Virion assembly protein OPG100 (OPG100) in Vaccinia virus

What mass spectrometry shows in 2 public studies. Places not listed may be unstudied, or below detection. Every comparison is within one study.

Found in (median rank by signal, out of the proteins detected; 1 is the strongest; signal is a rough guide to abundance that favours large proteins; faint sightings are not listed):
HFFF-TERT fibroblasts (Homo sapiens with Vaccinia virus): no. 1700 of 7200 (1 study)

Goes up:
vaccinia virus 6 h vs 18 h mock, in human HFFF-TERT fibroblasts: 4.6x (n=3)
vaccinia virus 8 h vs 18 h mock, in human HFFF-TERT fibroblasts: 12x (n=3)
vaccinia virus 12 h vs 18 h mock, in human HFFF-TERT fibroblasts: 19x (n=3)
vaccinia virus 18 h vs 18 h mock, in human HFFF-TERT fibroblasts: 30x (n=3)
C6L-deleted vs wild-type vaccinia virus infection (12 h), in human HFFF-TERT fibroblasts: 1.5x (n=3)
vvDD-IL15 vaccinia virus infection vs mock, in human PANC-1 pancreatic carcinoma cells: 7.7x (n=4)
vvDD-IL2 vaccinia virus infection vs mock, in human PANC-1 pancreatic carcinoma cells: 7.5x (n=4)

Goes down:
MG132 (from 2 h after infection) vs no MG132, in vaccinia virus infection at 12 h, in human HFFF-TERT fibroblasts: 3.4x (n=3)